Caenorhabditis elegans Phosphatidate cytidylyltransferase, mitochondrial (Y71F9B.2)

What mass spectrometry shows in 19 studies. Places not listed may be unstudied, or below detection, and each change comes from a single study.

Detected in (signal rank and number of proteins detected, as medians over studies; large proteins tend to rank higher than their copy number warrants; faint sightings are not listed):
L4 larva | no. 1100 of 6000 (1 study)
gravid adult | no. 1300 of 3400 (1 study)
whole animal | no. 2500 of 5000 (3 studies, 1500 to 2700)
whole organism | no. 2400 of 4100 (6 studies, 1900 to 2800)
young adult | no. 2700 of 5200 (2 studies, 2100 to 3300)
dauer larva | no. 2100 of 3100 (1 study)
whole body | no. 2800 of 5200 (6 studies, 2000 to 3500)

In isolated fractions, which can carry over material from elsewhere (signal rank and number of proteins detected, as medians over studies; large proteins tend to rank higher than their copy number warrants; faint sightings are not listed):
L4 larva, mitochondria | no. 1100 of 5900 (1 study)